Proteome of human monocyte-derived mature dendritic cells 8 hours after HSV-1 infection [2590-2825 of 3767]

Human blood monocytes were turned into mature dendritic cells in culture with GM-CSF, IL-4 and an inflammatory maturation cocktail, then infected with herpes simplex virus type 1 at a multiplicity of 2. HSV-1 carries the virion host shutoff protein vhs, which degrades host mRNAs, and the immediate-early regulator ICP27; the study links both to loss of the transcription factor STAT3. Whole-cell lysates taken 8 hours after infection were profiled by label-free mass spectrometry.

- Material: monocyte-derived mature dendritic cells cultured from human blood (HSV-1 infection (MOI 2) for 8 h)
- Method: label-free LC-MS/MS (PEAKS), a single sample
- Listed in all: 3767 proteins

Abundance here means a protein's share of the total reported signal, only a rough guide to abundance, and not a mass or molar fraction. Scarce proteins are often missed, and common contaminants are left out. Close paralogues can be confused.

2590. SQLE, Squalene monooxygenase [E7EVQ6]  20 ppm
2591. SPAG7, Sperm-associated antigen 7 [O75391]  20 ppm
2592. ZFYVE16, Zinc finger FYVE domain-containing protein 16 [Q7Z3T8]  20 ppm
2593. CHMP7, Charged multivesicular body protein 7 [Q8WUX9]  20 ppm
2594. MYL6B, Myosin light chain 6B [P14649]  20 ppm
2595. ATG4B, Cysteine protease ATG4B [Q9Y4P1]  20 ppm
2596. CLNS1A, Methylosome subunit pICln [E9PMI6]  20 ppm
2597. TUBB2B, Tubulin beta-2B chain [Q9BVA1]  20 ppm
2598. CVC2, Capsid vertex component 2 [P10209] from Human herpesvirus 1  20 ppm
2599. BIVM-ERCC5, BIVM-ERCC5 readthrough [R4GMW8]  20 ppm
2600. SPTBN4, Spectrin beta chain [C9JY79]  20 ppm
2601. PSTPIP2, Proline-serine-threonine phosphatase-interacting protein 2 [Q9H939]  20 ppm
2602. ROCK2, Rho-associated protein kinase 2 [O75116]  20 ppm
2603. ISG15, Ubiquitin-like protein ISG15 [A0A096LPJ4]  20 ppm
2604. DRG1, Developmentally-regulated GTP-binding protein 1 [Q9Y295]  20 ppm
2605. BORCS5, BLOC-1-related complex subunit 5 [Q969J3]  20 ppm
2606. GGA2, ADP-ribosylation factor-binding protein GGA2 [Q9UJY4]  20 ppm
2607. CGN, Cingulin [Q9P2M7]  20 ppm
2608. MCM5, DNA helicase [B1AHB1]  20 ppm
2609. CDK5, Cyclin-dependent kinase 5 [Q00535]  20 ppm
2610. TRAPPC1, Trafficking protein particle complex subunit 1 [Q9Y5R8]  20 ppm
2611. PRP4K, Serine/threonine-protein kinase PRP4 homolog [Q13523]  20 ppm
2612. TMEM192, Transmembrane protein 192 [Q8IY95]  20 ppm
2613. HYPK, Huntingtin-interacting protein K [Q9NX55]  20 ppm
2614. MPP1, 55 kDa erythrocyte membrane protein [Q00013]  20 ppm
2615. MREG, Melanoregulin [Q8N565]  19 ppm
2616. NADK2, NAD kinase 2, mitochondrial [Q4G0N4]  19 ppm
2617. EPS15L1, Epidermal growth factor receptor substrate 15-like 1 [M0R165]  19 ppm
2618. PAPSS2, Bifunctional 3'-phosphoadenosine 5'-phosphosulfate synthase 2 [O95340]  19 ppm
2619. DCAF7, DDB1- and CUL4-associated factor 7 [P61962]  19 ppm
2620. MMGT1, ER membrane protein complex subunit 5 [Q8N4V1]  19 ppm
2621. SCCPDH, Saccharopine dehydrogenase-like oxidoreductase [Q8NBX0]  19 ppm
2622. CPNE2, Copine-2 [Q96FN4]  19 ppm
2623. ARMC1, Armadillo repeat-containing protein 1 [Q9NVT9]  19 ppm
2624. HAVCR2, Hepatitis A virus cellular receptor 2 [Q8TDQ0]  19 ppm
2625. ZNF598, E3 ubiquitin-protein ligase ZNF598 [Q86UK7]  19 ppm
2626. ENPP4, Bis(5'-adenosyl)-triphosphatase ENPP4 [Q9Y6X5]  19 ppm
2627. TRMT1L, tRNA (guanine(27)-N(2))-dimethyltransferase [Q7Z2T5]  19 ppm
2628. DAP3, Small ribosomal subunit protein mS29 [P51398]  19 ppm
2629. PDS5B, Sister chromatid cohesion protein PDS5 homolog B [Q9NTI5]  19 ppm
2630. PGGT1B, Geranylgeranyl transferase type-1 subunit beta [P53609]  19 ppm
2631. BCKDHB, 2-oxoisovalerate dehydrogenase subunit beta, mitochondrial [P21953]  19 ppm
2632. CPT2, Carnitine O-palmitoyltransferase 2, mitochondrial [P23786]  19 ppm
2633. HDAC6, Protein deacetylase HDAC6 [Q9UBN7]  19 ppm
2634. CIAO2A, Cytosolic iron-sulfur assembly component 2A [Q9H5X1]  19 ppm
2635. QTRT1, Queuine tRNA-ribosyltransferase catalytic subunit 1 [Q9BXR0]  19 ppm
2636. LDHAL6A, L-lactate dehydrogenase [A0A087WUM2]  19 ppm
2637. DNAJC9, DnaJ homolog subfamily C member 9 [Q8WXX5]  19 ppm
2638. SLC27A1, Long-chain fatty acid transport protein 1 [Q6PCB7]  19 ppm
2639. METTL3, N(6)-adenosine-methyltransferase catalytic subunit METTL3 [Q86U44]  19 ppm
2640. H2AC21, Histone H2A type 2-B [Q8IUE6]  19 ppm
2641. PARP12, Protein mono-ADP-ribosyltransferase PARP12 [Q9H0J9]  19 ppm
2642. TBCEL, Tubulin-specific chaperone cofactor E-like protein [Q5QJ74]  19 ppm
2643. NLRC4, NLR family CARD domain-containing protein 4 [Q9NPP4]  19 ppm
2644. CCM2, Cerebral cavernous malformations 2 protein [A0A0A0MT72]  19 ppm
2645. ADAM10, Disintegrin and metalloproteinase domain-containing protein 10 [O14672]  19 ppm
2646. BLOC1S2, Biogenesis of lysosome-related organelles complex 1 subunit 2 [Q6QNY1]  19 ppm
2647. TNIP2, TNFAIP3-interacting protein 2 [Q8NFZ5]  19 ppm
2648. STX11, Syntaxin-11 [O75558]  19 ppm
2649. ZNF326, DBIRD complex subunit ZNF326 [Q5BKZ1]  19 ppm
2650. SLC4A7, Anion exchange protein [A0A0A0MST8]  19 ppm
2651. LRCH4, Leucine-rich repeat and calponin homology domain-containing protein 4 [O75427]  19 ppm
2652. UBE4A, Ubiquitin conjugation factor E4 A [Q14139]  19 ppm
2653. AUP1, Lipid droplet-regulating VLDL assembly factor AUP1 [Q9Y679]  19 ppm
2654. MARK2, Non-specific serine/threonine protein kinase [E7ETY4]  18 ppm
2655. CNOT11, CCR4-NOT transcription complex subunit 11 [Q9UKZ1]  18 ppm
2656. PPP1R11, E3 ubiquitin-protein ligase PPP1R11 [O60927]  18 ppm
2657. BATF3, Basic leucine zipper transcriptional factor ATF-like 3 [Q9NR55]  18 ppm
2658. RBM47, RNA-binding protein 47 [A0AV96]  18 ppm
2659. UL41, Virion host shutoff protein [P10225] from Human herpesvirus 1  18 ppm
2660. RASSF4, Ras association domain-containing protein 4 [Q9H2L5]  18 ppm
2661. C6orf47, Uncharacterized protein C6orf47 [O95873]  18 ppm
2662. DOCK7, Dedicator of cytokinesis protein 7 [Q96N67]  18 ppm
2663. ATP6AP2, Renin receptor [A0A1B0GVC7]  18 ppm
2664. PRPF38B, Pre-mRNA-splicing factor 38B [Q5VTL8]  18 ppm
2665. DDI2, Protein DDI1 homolog 2 [Q5TDH0]  18 ppm
2666. GON7, EKC/KEOPS complex subunit GON7 [Q9BXV9]  18 ppm
2667. TRIM4, E3 ubiquitin-protein ligase TRIM4 [Q9C037]  18 ppm
2668. GMDS, GDP-mannose 4,6 dehydratase [O60547]  18 ppm
2669. LARP7, La-related protein 7 [Q4G0J3]  18 ppm
2670. PLEKHA2, Pleckstrin homology domain-containing family A member 2 [Q9HB19]  18 ppm
2671. CLMN, Calmin [Q96JQ2]  18 ppm
2672. SMARCC2, SWI/SNF complex subunit SMARCC2 [Q8TAQ2]  18 ppm
2673. AKAP8, A-kinase anchor protein 8 [O43823]  18 ppm
2674. NFKBIB, NF-kappa-B inhibitor beta [Q15653]  18 ppm
2675. RBM12, RNA-binding protein 12 [Q9NTZ6]  18 ppm
2676. FRYL, Protein furry homolog-like [O94915]  18 ppm
2677. OTULIN, Ubiquitin thioesterase otulin [Q96BN8]  18 ppm
2678. DNAH5, Dynein axonemal heavy chain 5 [Q8TE73]  18 ppm
2679. CNOT1, CCR4-NOT transcription complex subunit 1 [A5YKK6]  18 ppm
2680. CHCHD4, Mitochondrial intermembrane space import and assembly protein 40 [Q8N4Q1]  18 ppm
2681. ILKAP, Integrin-linked kinase-associated serine/threonine phosphatase 2C [Q9H0C8]  18 ppm
2682. STARD7, StAR-related lipid transfer protein 7, mitochondrial [Q9NQZ5]  18 ppm
2683. LSS, Lanosterol synthase [P48449]  18 ppm
2684. CASP6, Caspase-6 [P55212]  18 ppm
2685. DAPK1, Death-associated protein kinase 1 [P53355]  18 ppm
2686. PPT1, Palmitoyl-protein thioesterase 1 [P50897]  18 ppm
2687. EXOC1, Exocyst complex component 1 [Q9NV70]  18 ppm
2688. H0Y626, RING-type E3 ubiquitin transferase  18 ppm
2689. VDAC3, Non-selective voltage-gated ion channel VDAC3 [Q9Y277]  18 ppm
2690. YIPF5, Protein YIPF5 [Q969M3]  18 ppm
2691. AIF1, Allograft inflammatory factor 1 [P55008]  18 ppm
2692. BIRC6, Dual E2 ubiquitin-conjugating enzyme/E3 ubiquitin-protein ligase BIRC6 [Q9NR09]  18 ppm
2693. ELOVL1, Very long chain fatty acid elongase 1 [Q9BW60]  18 ppm
2694. hCG_1984214, HCG1984214 isoform CRA_a [I3L0E3]  18 ppm
2695. COMMD10, COMM domain-containing protein 10 [Q9Y6G5]  18 ppm
2696. ZNFX1, NFX1-type zinc finger-containing protein 1 [Q9P2E3]  18 ppm
2697. EIF1B, Eukaryotic translation initiation factor 1b [O60739]  18 ppm
2698. CMAS, N-acylneuraminate cytidylyltransferase [Q8NFW8]  18 ppm
2699. NUMB, Protein numb homolog [P49757]  17 ppm
2700. RENBP, N-acylglucosamine 2-epimerase [A6NKZ2]  17 ppm
2701. TYK2, Tyrosine-protein kinase [E9PM19]  17 ppm
2702. UL36, Large tegument protein deneddylase [P10220] from Human herpesvirus 1  17 ppm
2703. TUBGCP2, Gamma-tubulin complex component 2 [Q9BSJ2]  17 ppm
2704. OTUD6B, Deubiquitinase OTUD6B [Q8N6M0]  17 ppm
2705. MAPK9, Mitogen-activated protein kinase 9 [P45984]  17 ppm
2706. CHST7, Carbohydrate sulfotransferase 7 [Q9NS84]  17 ppm
2707. SH3PXD2A, SH3 and PX domain-containing protein 2A [Q5TCZ1]  17 ppm
2708. RTN2, Reticulon-2 [O75298]  17 ppm
2709. HLA-C, HLA class I histocompatibility antigen, C alpha chain [P10321]  17 ppm
2710. MCU, Calcium uniporter protein mitochondrial [S4R468]  17 ppm
2711. RHOB, Rho-related GTP-binding protein RhoB [P62745]  17 ppm
2712. BAG2, BAG family molecular chaperone regulator 2 [O95816]  17 ppm
2713. NDUFA12, NADH dehydrogenase [ubiquinone] 1 alpha subcomplex subunit 12 [Q9UI09]  17 ppm
2714. OTULINL, Inactive ubiquitin thioesterase OTULINL [Q9NUU6]  17 ppm
2715. MAN2C1, Alpha-mannosidase 2C1 [Q9NTJ4]  17 ppm
2716. SLC27A4, Long-chain fatty acid transport protein 4 [Q6P1M0]  17 ppm
2717. VPS26B, Vacuolar protein sorting-associated protein 26B [Q4G0F5]  17 ppm
2718. ARHGAP31, Rho GTPase-activating protein 31 [Q2M1Z3]  17 ppm
2719. TRMT10C, tRNA methyltransferase 10 homolog C [Q7L0Y3]  17 ppm
2720. EMC8, ER membrane protein complex subunit 8 [O43402]  17 ppm
2721. XPO5, Exportin-5 [Q9HAV4]  17 ppm
2722. MGAT2, Alpha-1,6-mannosyl-glycoprotein 2-beta-N-acetylglucosaminyltransferase [Q10469]  17 ppm
2723. DDX19B, ATP-dependent RNA helicase DDX19B [Q9UMR2]  17 ppm
2724. IRGQ, Immunity-related GTPase family Q protein [Q8WZA9]  17 ppm
2725. CD36, Platelet glycoprotein 4 [E7EU05]  17 ppm
2726. GSK3B, Glycogen synthase kinase-3 beta [P49841]  17 ppm
2727. GLIPR1, Glioma pathogenesis-related protein 1 [P48060]  17 ppm
2728. WASHC2A, WASH complex subunit 2A [E7ESD2]  17 ppm
2729. RSF1, Remodeling and spacing factor 1 [Q96T23]  17 ppm
2730. SULT1A1, Sulfotransferase 1A1 [P50225]  17 ppm
2731. VPS41, Vacuolar protein sorting-associated protein 41 homolog [P49754]  17 ppm
2732. RTF2, Replication termination factor 2 [Q9BY42]  17 ppm
2733. RAD21, Double-strand-break repair protein rad21 homolog [O60216]  17 ppm
2734. BCL2L13, Bcl-2-like protein 13 [Q9BXK5]  17 ppm
2735. DTX3L, E3 ubiquitin-protein ligase DTX3L [Q8TDB6]  17 ppm
2736. SLAMF1, Signaling lymphocytic activation molecule [Q13291]  17 ppm
2737. DYNC1LI2, Cytoplasmic dynein 1 light intermediate chain 2 [O43237]  16 ppm
2738. UBXN1, UBX domain-containing protein 1 [E9PRQ7]  16 ppm
2739. FNDC3B, Fibronectin type III domain-containing protein 3B [Q53EP0]  16 ppm
2740. TOMM22, Mitochondrial import receptor subunit TOM22 homolog [Q9NS69]  16 ppm
2741. THOC2, THO complex subunit 2 [A0A0C4DG98]  16 ppm
2742. TP53BP1, TP53-binding protein 1 [Q12888]  16 ppm
2743. SPRYD4, SPRY domain-containing protein 4 [Q8WW59]  16 ppm
2744. TMED8, Protein TMED8 [Q6PL24]  16 ppm
2745. ERLIN1, Erlin-1 [O75477]  16 ppm
2746. RBPJ, Recombining binding protein suppressor of hairless [Q06330]  16 ppm
2747. SHMT1, Serine hydroxymethyltransferase, cytosolic [P34896]  16 ppm
2748. HECTD3, E3 ubiquitin-protein ligase HECTD3 [Q5T447]  16 ppm
2749. SDC2, Syndecan-2 [E5RJB8]  16 ppm
2750. EMC2, ER membrane protein complex subunit 2 [Q15006]  16 ppm
2751. FES, Tyrosine-protein kinase Fes/Fps [P07332]  16 ppm
2752. BLTP3B, Bridge-like lipid transfer protein family member 3B [A0JNW5]  16 ppm
2753. RBM26, RNA-binding protein 26 [Q5T8P6]  16 ppm
2754. FOXO1, Forkhead box protein O1 [Q12778]  16 ppm
2755. LIMD1, LIM domain-containing protein 1 [C9JRJ5]  16 ppm
2756. HSPBP1, Hsp70-binding protein 1 [Q9NZL4]  16 ppm
2757. CLUH, Clustered mitochondria protein homolog [I3L2B0]  16 ppm
2758. SYNRG, Synergin gamma [Q9UMZ2]  16 ppm
2759. LYAR, Cell growth-regulating nucleolar protein [Q9NX58]  16 ppm
2760. SHOC2, Leucine-rich repeat protein SHOC-2 [Q9UQ13]  16 ppm
2761. VPS50, Syndetin [Q96JG6]  16 ppm
2762. BTK, Tyrosine-protein kinase BTK [Q06187]  16 ppm
2763. ARHGEF18, Rho guanine nucleotide exchange factor 18 [Q6ZSZ5]  16 ppm
2764. VTI1A, Vesicle transport through interaction with t-SNAREs homolog 1A [Q96AJ9]  16 ppm
2765. CRYL1, Lambda-crystallin homolog [Q9Y2S2]  16 ppm
2766. RPRD1B, Regulation of nuclear pre-mRNA domain-containing protein 1B [Q9NQG5]  16 ppm
2767. CMC1, COX assembly mitochondrial protein homolog [H7C3D8]  16 ppm
2768. SFXN1, Sideroflexin-1 [Q9H9B4]  16 ppm
2769. SMG8, Nonsense-mediated mRNA decay factor SMG8 [Q8ND04]  16 ppm
2770. WDR33, pre-mRNA 3' end processing protein WDR33 [Q9C0J8]  16 ppm
2771. ACSL5, Long-chain-fatty-acid--CoA ligase 5 [Q9ULC5]  16 ppm
2772. CHMP2A, Charged multivesicular body protein 2a [O43633]  16 ppm
2773. MAPKAPK2, MAP kinase-activated protein kinase 2 [P49137]  16 ppm
2774. ZNF207, BUB3-interacting and GLEBS motif-containing protein ZNF207 [O43670]  16 ppm
2775. GALNT12, Polypeptide N-acetylgalactosaminyltransferase 12 [Q8IXK2]  16 ppm
2776. GNL1, Guanine nucleotide-binding protein-like 1 [P36915]  16 ppm
2777. GALK2, N-acetylgalactosamine kinase [B7ZAX5]  16 ppm
2778. MRPL13, Large ribosomal subunit protein uL13m [Q9BYD1]  16 ppm
2779. EFL1, Elongation factor-like GTPase 1 [Q7Z2Z2]  16 ppm
2780. PDAP1, 28 kDa heat- and acid-stable phosphoprotein [Q13442]  16 ppm
2781. NUP214, Nuclear pore complex protein Nup214 [P35658]  16 ppm
2782. DMXL1, DmX-like protein 1 [F5H269]  16 ppm
2783. NPEPL1, Probable aminopeptidase NPEPL1 [Q8NDH3]  16 ppm
2784. C2CD2L, Phospholipid transfer protein C2CD2L [O14523]  16 ppm
2785. XPOT, Exportin-T [O43592]  15 ppm
2786. CD209, CD209 antigen [Q9NNX6]  15 ppm
2787. WDR48, WD repeat-containing protein 48 [Q8TAF3]  15 ppm
2788. RANBP6, Ran-binding protein 6 [O60518]  15 ppm
2789. TMEM165, Transmembrane protein 165 [V9GY93]  15 ppm
2790. CLCC1, Chloride channel CLIC-like protein 1 [Q96S66]  15 ppm
2791. RAB3GAP1, Rab3 GTPase-activating protein catalytic subunit [Q15042]  15 ppm
2792. LPGAT1, Acyl-CoA:lysophosphatidylglycerol acyltransferase 1 [Q92604]  15 ppm
2793. CSTF3, Cleavage stimulation factor subunit 3 [Q12996]  15 ppm
2794. FCHSD1, F-BAR and double SH3 domains protein 1 [Q86WN1]  15 ppm
2795. PIP5K1C, Phosphatidylinositol 4-phosphate 5-kinase type-1 gamma [O60331]  15 ppm
2796. JMJD6, Bifunctional arginine demethylase and lysyl-hydroxylase JMJD6 [K7EJU9]  15 ppm
2797. UL7, Cytoplasmic envelopment protein 1 [P10191] from Human herpesvirus 1  15 ppm
2798. CDC42BPB, Serine/threonine-protein kinase MRCK beta [Q9Y5S2]  15 ppm
2799. ARID1A, AT-rich interactive domain-containing protein 1A [O14497]  15 ppm
2800. ADSL, Adenylosuccinate lyase [A0A1B0GWJ0]  15 ppm
2801. CTBS, Di-N-acetylchitobiase [Q01459]  15 ppm
2802. DDX19A, ATP-dependent RNA helicase DDX19A [Q9NUU7]  15 ppm
2803. GGT5, Glutathione hydrolase 5 proenzyme [P36269]  15 ppm
2804. MRPS31, Small ribosomal subunit protein mS31 [Q92665]  15 ppm
2805. FPGT, Fucose-1-phosphate guanylyltransferase [O14772]  15 ppm
2806. CCDC43, Coiled-coil domain-containing protein 43 [Q96MW1]  15 ppm
2807. CLPTM1, Putative lipid scramblase CLPTM1 [O96005]  15 ppm
2808. PRAG1, Inactive tyrosine-protein kinase PRAG1 [Q86YV5]  15 ppm
2809. EBP, 3-beta-hydroxysteroid-Delta(8),Delta(7)-isomerase [Q15125]  15 ppm
2810. CASP9, Caspase-9 [Q5JRU2]  15 ppm
2811. GPAT3, Glycerol-3-phosphate acyltransferase 3 [Q53EU6]  15 ppm
2812. ASPSCR1, Tether containing UBX domain for GLUT4 [Q9BZE9]  15 ppm
2813. ATRX, Transcriptional regulator ATRX [P46100]  15 ppm
2814. RGS19, Regulator of G-protein signaling 19 [P49795]  15 ppm
2815. DHRS7B, Dehydrogenase/reductase SDR family member 7B [A0A0C4DGQ8]  15 ppm
2816. HIP1, Huntingtin-interacting protein 1 [O00291]  15 ppm
2817. ERMP1, Endoplasmic reticulum metallopeptidase 1 [Q7Z2K6]  15 ppm
2818. NAV1, Neuron navigator 1 [Q8NEY1]  15 ppm
2819. PLEKHF2, Pleckstrin homology domain-containing family F member 2 [Q9H8W4]  15 ppm
2820. FECH, Ferrochelatase, mitochondrial [P22830]  15 ppm
2821. SLMAP, Sarcolemmal membrane-associated protein [Q14BN4]  15 ppm
2822. RAB43, Ras-related protein Rab-43 [Q86YS6]  15 ppm
2823. HIKESHI, Protein Hikeshi [Q53FT3]  15 ppm
2824. MRPL45, 39S ribosomal protein L45 mitochondrial [A0A087X2D5]  15 ppm
2825. KEAP1, Kelch-like ECH-associated protein 1 [Q14145]  15 ppm